== Ovis aries ACLY (ATP-citrate synthase) ==

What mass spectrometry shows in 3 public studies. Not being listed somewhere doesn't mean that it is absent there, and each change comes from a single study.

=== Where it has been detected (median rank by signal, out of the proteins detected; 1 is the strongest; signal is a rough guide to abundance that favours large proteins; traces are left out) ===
* lymphatic muscle cells — no. 73 of 770 (1 study)
* sperm — no. 240 of 580 (1 study)
* liver — no. 1600 of 3400 (1 study)